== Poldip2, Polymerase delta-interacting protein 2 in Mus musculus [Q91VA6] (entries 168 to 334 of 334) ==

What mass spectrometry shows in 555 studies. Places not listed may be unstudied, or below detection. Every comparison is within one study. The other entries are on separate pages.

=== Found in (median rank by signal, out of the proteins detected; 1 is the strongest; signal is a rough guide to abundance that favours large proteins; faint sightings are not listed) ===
• pericytes [#2500 of 5000 (1 study)]
• morula [#2300 of 4300 (2 studies, 2000 to 2600)]
• NSC-34 cells [#2800 of 6300 (1 study)]
• back skin [#2200 of 3600 (1 study)]
• microglia [#2700 of 5600 (8 studies, middle half 2300 to 2900)]
• pancreatic cancer cells [#3100 of 7100 (1 study)]
• cultured hippocampal neurons [#2500 of 4400 (1 study)]
• spinal cord macrophages [#3400 of 8400 (1 study)]
• embryo [#2700 of 5400 (2 studies, 2700 to 2800)]
• cerebral cortex [#3100 of 6800 (7 studies, 2200 to 4600)]
• hypothalamus [#3100 of 6700 (4 studies, 2600 to 3700)]
• olfactory bulb [#2600 of 4800 (2 studies, 1800 to 3400)]
• cortical neurons [#2900 of 5800 (6 studies, 1800 to 3600)]
• lung [#3100 of 6600 (11 studies, middle half 2400 to 3400)]
• lung tumor [#2700 of 5000 (2 studies, 2500 to 3000)]
• sublingual gland [#2400 of 3900 (1 study)]
• bone marrow-derived macrophages [#3100 of 6300 (6 studies, 2000 to 4100)]
• preosteoclasts [#2900 of 5600 (1 study)]
• cortical astrocytes [#3200 of 6500 (1 study)]
• B16 cells [#2900 of 5600 (1 study)]
• CGR8 cells [#3000 of 6000 (1 study)]
• bone marrow monocytes [#2600 of 4200 (1 study)]
• oocytes [#2400 of 3700 (3 studies, 2000 to 2500)]
• forearm bone [#3200 of 6400 (1 study)]
• brain [#3100 of 6000 (28 studies, middle half 2300 to 3500)]
• MH22a cells [#3200 of 6300 (1 study)]
• cerebellum [#3200 of 6600 (5 studies, 2000 to 3400)]
• hippocampus [#2900 of 5300 (23 studies, middle half 2500 to 3200)]
• bone marrow pro/pre-B cells [#2600 of 4200 (1 study)]
• CLU177 cells [#2600 of 4100 (1 study)]
• glomerulus [#2900 of 5100 (4 studies, 2600 to 4400)]
• pelvis [#3100 of 6100 (1 study)]
• LLC cells [#3000 of 5500 (1 study)]
• cancer-associated fibroblasts [#3000 of 5500 (1 study)]
• Paneth cells [#2700 of 4600 (1 study)]
• thoracic aorta [#3600 of 7900 (1 study)]
• forebrain excitatory neurons [#2800 of 4700 (1 study)]
• intestine [#3600 of 7600 (3 studies, 1800 to 3700)]
• hippocampal CA pyramidal cell layer [#2500 of 3800 (1 study)]
• Paneth cells (Mus musculus with Salmonella enterica) [#2800 of 4600 (1 study)]
• cultured microglia [#3500 of 7000 (1 study)]
• cortico-hippocampal neurons [#2600 of 3800 (1 study)]
• paw skin [#3500 of 6900 (2 studies, 3200 to 3800)]
• macrophages [#3100 of 5500 (2 studies, 2800 to 3400)]
• alveolar type 2 cells [#2600 of 3700 (1 study)]
• femur [#3400 of 6200 (1 study)]
• gonadal white adipocytes [#3700 of 7600 (1 study)]
• colon (Mus musculus with Citrobacter rodentium) [#3000 of 4700 (1 study)]
• peritoneal macrophages [#3600 of 6800 (1 study)]
• lineage-negative bone marrow cells [#2800 of 4000 (1 study)]
• striatum [#3400 of 6100 (6 studies, 2700 to 4600)]
• neural retina [#3500 of 6200 (2 studies, 3000 to 3900)]
• naive CD8+ T cells [#2900 of 4300 (1 study)]
• spleen B cells [#3400 of 5900 (2 studies, 3200 to 3600)]
• retina [#3500 of 6100 (5 studies, 3000 to 4000)]
• marginal zone B cells [#3100 of 4900 (1 study)]
• splenic marginal zone B cells [#3200 of 4900 (1 study)]
• prefrontal cortex [#3600 of 6300 (2 studies, 3400 to 3800)]
• calvaria [#3100 of 4600 (1 study)]
• MutuDC cells [#3700 of 6400 (1 study)]
• cortex [#3800 of 6700 (1 study)]
• B cells [#3900 of 6800 (2 studies, 3700 to 4000)]
• γδT17 cells [#3900 of 6100 (1 study)]
• liver sinusoidal endothelial cells [#4300 of 6500 (1 study)]

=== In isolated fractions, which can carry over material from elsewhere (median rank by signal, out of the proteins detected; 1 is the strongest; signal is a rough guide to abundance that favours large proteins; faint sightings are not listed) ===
• brown adipocytes, mitochondria [#400 of 3200 (1 study)]
• small intestinal epithelial cells, membranes [#610 of 6400 (1 study)]
• heart, mitochondria [#440 of 2400 (2 studies, 390 to 480)]
• brown adipose tissue, mitochondria [#310 of 1100 (3 studies, 280 to 580)]
• hepatic stellate cells, membranes [#640 of 3900 (1 study)]
• kidney, mitochondria [#410 of 1600 (1 study)]
• mesothelial cells, membranes [#820 of 6000 (1 study)]
• liver, mitochondria [#540 of 2200 (3 studies, 420 to 650)]
• brain, mitochondria [#510 of 1900 (1 study)]
• heart left ventricle, soluble fraction [#820 of 3800 (1 study)]
• liver, cytoplasm [#1100 of 6600 (1 study)]
• bone marrow, membranes [#1300 of 8500 (1 study)]
• hippocampus, synaptosomes [#1100 of 5600 (2 studies, 260 to 1900)]
• liver, nuclear extract [#1400 of 6500 (1 study)]
• embryonic fibroblasts, membranes [#1100 of 3700 (1 study)]
• kidney, nuclear extract [#1500 of 7200 (1 study)]
• stem cells, chromatin [#1300 of 4600 (1 study)]
• primary myoblasts, cytoplasm [#1100 of 3800 (1 study)]
• C2C12 cells, cytoplasm [#1600 of 6900 (1 study)]
• cerebral cortex, synaptosomes [#2100 of 8100 (1 study)]
• brain microvessels, microvascular fragments [#2500 of 9100 (1 study)]

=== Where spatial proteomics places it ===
• mitochondrion [cortical neurons, liver, E14TG2a cells, RAW264.7 cells]

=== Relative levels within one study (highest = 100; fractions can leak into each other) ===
• liver mitochondria 100, kidney mitochondria 63, brown adipose tissue mitochondria 52, heart mitochondria 35
• liver 100, kidney 96, brain 46
• kidney 100, lung 23, thymus 6, spleen 4
• BV-2 cells 100, cultured microglia 24, microglia 14
• liver 100, kidney 97, brain 49
• liver 100, kidney 98, heart 83, gonadal adipose tissue 70, down to lung 29
• sciatic nerve 100, dorsal root ganglion 59, dorsal spinal cord 52, paw skin 49
• fractions of 4T1 cells: blebbisomes 100, motile vesicles 70, 2800 g pellet 13, large extracellular vesicles 6, down to small extracellular vesicles 1

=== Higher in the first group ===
• LPS + IL-4 stimulation vs naive [primary B cells from mouse lymph nodes, activated in culture]: 3.8x (n=3)
• activated vs naive [primary B cells from mouse lymph nodes]: 3.2x (n=3)
• LPS and IL-4 (24 h) vs naive [CD19+ B cells sorted from lymph nodes of adult C57BL/6 mice]: 2.1x (n=3)
• anti-CD40 + IL-4 (40 h) vs naive [B cells purified from lymph nodes of adult C57BL/6 mice]: 1.9x (n=3)
• anti-IgM (40 h) vs naive [B cells purified from lymph nodes of adult C57BL/6 mice]: 1.9x (n=3)
• anti-IgM + anti-CD40 (40 h) vs naive [B cells purified from lymph nodes of adult C57BL/6 mice]: 2x (n=3)
• anti-IgM + anti-CD40 + IL-4 (40 h) vs naive [B cells purified from lymph nodes of adult C57BL/6 mice]: 2.1x (n=3)
• anti-IgM + IL-4 (40 h) vs naive [B cells purified from lymph nodes of adult C57BL/6 mice]: 2x (n=3)
• blastocyst vs full-grown oocyte [blastocysts from C57BL/6J female x PWK/PhJ male mice, cultured in vitro from 8-cell embryos vs full-grown oocytes of C57BL/6J female mice]: quantified only in Blastocyst (n=2)
• cold (6 °C) for 3 days vs thermoneutrality (30 °C) [crude mitochondrial fraction from brown adipose tissue of adult mice]: 2x (n=3)
• cold (6 °C) for 7 days vs thermoneutrality (30 °C) [crude mitochondrial fraction from brown adipose tissue of adult mice]: 1.5x (n=3)
• 12 weeks high-fat diet vs chow diet, in wild type [brown adipose tissue of mice]: 1.9x (n=4)
• CD3/CD28 activation for 24 h vs non-stimulated, empty vector [primary CD4+ T cells from mice transduced with an empty vector]: 1.5x (n=4)
• CD3/CD28 activation for 48 h vs non-stimulated, empty vector [primary CD4+ T cells from mice transduced with an empty vector]: 1.8x (n=4)
• Ant2 knockout vs wild type [CD8 T cells from spleen of mice]: quantified only in Ant2 knockout (n=5)
• CD3/CD28 stimulation for 48 h vs not stimulated, Foxk1 knockout [CD8+ T cells from wild-type mice]: 2.5x (n=4)
• Clpp knockout vs control, both with non-targeting siRNA [immortalized mouse embryonic fibroblasts]: 1.5x (n=3)
• Lonp1 siRNA knockdown (48 h) vs non-targeting siRNA [immortalized mouse embryonic fibroblasts]: 1.9x (n=3)
• Clpp knockout plus Lonp1 knockdown vs control [immortalized mouse embryonic fibroblasts]: 2x (n=3)
• COX10 knockout vs wild type [gastrocnemius muscle of adult male mice]: 2.3x (n=3)
• Ssbp1 knockout vs control [ultrapure mitochondria isolated from hearts of 17-week-old mice]: 1.9x (n=5)
• Polrmt knockout vs control [Percoll-purified mitochondria from hearts of mice]: 1.9x (n=9)
• Mterf4 knockout vs control [Percoll-purified mitochondria from hearts of mice]: 1.6x (n=4)
• Lrpprc knockout vs control [Percoll-purified mitochondria from hearts of mice]: 2x (n=3)
• Twnk knockout vs control [Percoll-purified mitochondria from hearts of mice]: 1.7x (n=3)
• hypoxia (10% O2) 24 h vs normoxia [mouse HL-1 cardiomyocyte cells]: 6.4x (n=3)
• hypoxia (10% O2) 48 h vs normoxia [mouse HL-1 cardiomyocyte cells]: 7.6x (n=3)
• 4 weeks vs 1 week of age [kidney of C57BL/6J mice]: 1.6x (n=10)
• liver-specific Lonp1 knockout vs wild type [liver of mice]: 3.1x (n=3)
• 24 h activation with anti-CD3/CD28 vs resting, young mice [naive CD4+ T cells purified from spleens of mice]: 3.4x (n=3)
• 24 h 2D culture of primary hepatocytes vs whole liver [primary hepatocytes isolated from liver of adult male C57BL/6NTac mice and 2D-cultured vs liver of adult male C57BL/6NTac mice]: 2.1x (n=8)
• Mfn2 knockout vs control, at 8 weeks [YFP-high sorted Purkinje neurons of mice]: 2.4x (n=3)
• cold (5 °C) vs thermoneutral (30 °C), 3 weeks [subcutaneous white adipose tissue of male C57BL/6J mice]: 2.5x (n=5)
• 5% protein vs 20% protein diet, both high-carbohydrate, wild type [white adipose tissue of mice]: 2.1x (n=4)

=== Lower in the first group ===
• Lactobacillus reuteri lysate vs untreated, day 8 of differentiation [3T3-L1 adipocytes differentiated in culture]: 1.6x (n=4)
• Compound 27 Elovl1 inhibitor (7 days) vs vehicle [membrane fraction of bone marrow cells from INR leukemic mice co-cultured with bone marrow endothelial cells]: 1.8x (n=3)
• sorafenib vs DMSO [C2C12 mouse myotubes]: 1.8x (n=3)
• Usp30 knockout vs wild type, IL-2 maintained [in vitro activated cytotoxic T lymphocytes from mouse, maintained in IL-2]: 3.9x (n=4)
• Usp30 knockout vs wild type, both restimulated with anti-CD3 for 4.5 h [in vitro activated cytotoxic T lymphocytes from mouse, maintained in IL-2]: 4.1x (n=4)
• Usp30 knockout vs wild type, both restimulated with anti-CD3 for 4.5 h plus cycloheximide [in vitro activated cytotoxic T lymphocytes from mouse, maintained in IL-2]: 4.7x (n=4)
• day 4 neutrophils vs day 0 progenitors, control cells [neutrophils differentiated from mouse Hoxb8 cells for 4 days vs mouse Hoxb8 cell-derived progenitors, before differentiation]: 2.6x (n=3)
• Pam3CSK4 priming then transfected lipid IVa vs untreated [immortalized bone-marrow-derived macrophages from mice]: 2.1x (n=3)
• unilateral ureteral obstruction vs sham operation [kidney of adult mice]: quantified only in Sham (n=5)
• hepatocyte-specific Atg7 knockout vs control [cytoplasmic fraction of livers from 3-month-old C57BL/6 mice]: 1.5x
• IgE, IL-4 and IL-33 vs untreated [cultured primary mouse mast cells]: 1.6x (n=4)
• low arginine vs normal arginine medium, both with GCN2iB [mouse MBEC4 brain microvascular endothelial cells]: 1.5x (n=3)
• E15.5 vs E14 [neocortex lysate of CD-1 mice]: 2.3x (n=3)
• postnatal day 5 vs day 2 [oocytes isolated from mouse ovaries]: 1.6x (n=6)
• 4 weeks vs 1 week of age [spleen of C57BL/6J mice]: 1.6x (n=10)

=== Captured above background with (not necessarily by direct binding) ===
• Twinkle-APEX2 vs empty vector [APEX2 proximity-labelling streptavidin pull-downs from mouse C2C12 myoblasts]: quantified only in Twinkle-APEX2 (n=3)
• Twinkle-K320E-APEX2 vs empty vector [APEX2 proximity-labelling streptavidin pull-downs from mouse C2C12 myoblasts]: quantified only in K320E-APEX2 (n=3)
• Tfam-FLAG vs wild-type anti-FLAG pull-down, high-salt buffer [anti-FLAG pull-downs from crude mitochondria of colon of 13-week-old mice]: quantified only in FLAG high salt (n=4)
• CLPP-WT-FLAG pull-down vs empty vector pull-down [anti-FLAG pull-downs from Clpp-knockout mouse embryonic fibroblasts transfected with FLAG-tagged CLPP constructs or empty vector]: 11x (n=3)
• ATG7(2) pull-down vs empty vector pull-down [anti-FLAG pull-downs from Atg7 knockout mouse embryonic fibroblasts]: 2.9x (n=3)
• photocatalyst CAT-S labeling vs no-catalyst control [streptavidin pull-downs of mitochondrial proximity-labeled proteins from dissociated kidney cells of healthy C57BL/6 mice]: 2.4x (n=3)
• GST-Zfp697 pull-down vs GST alone [GST pull-downs from nuclear extracts of livers of adult male C57BL/6N mice]: 6.7x (n=3)
• SSBP1 antibody vs PABPC1 antibody [antibody-guided proximity-labeling pull-downs from mouse RAW264.7 macrophage cells]: 2.5x (n=3)

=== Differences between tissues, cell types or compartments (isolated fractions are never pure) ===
• MoVes vs small EVs [extracellular vesicles from mouse 4T1 breast cancer cells]: 77x higher (n=3)
• MoVes vs large EVs [extracellular vesicles from mouse 4T1 breast cancer cells]: 9.5x higher (n=3)
• brain capillary fraction vs whole brain lysate [Mus musculus]: 1.5x higher (n=4)
• kidney vs liver [Mus musculus mitochondria]: 1.5x lower (n=5)
• kidney vs brain [Mus musculus]: 2x higher (n=2)
• liver vs heart [Mus musculus mitochondria]: 2.7x higher (n=5)
• liver vs brain [Mus musculus]: 2.2x higher (n=2)
• liver vs brain [Mus musculus]: 2x higher (n=2)
• lung vs kidney [Mus musculus]: 5x lower (n=3)
• lung vs liver, ZT7 [Mus musculus nuclear extract]: 2.4x lower (n=3)
• lung vs liver, ZT10 [Mus musculus nuclear extract]: 5.3x lower (n=3)
• preCFU-E vs preMegE, both wild type [Mus musculus]: 2.2x higher (n=3)
• TIS vs parental cell lysate [Mus musculus T-cell blasts]: quantified only in CD4 T cells (n=3)
• TIS vs parental cell lysate [Mus musculus T-cell blasts]: quantified only in CD8 T cells (n=3)
• exosomes vs parental cell lysate [Mus musculus T-cell blasts]: 5.5x lower (n=3)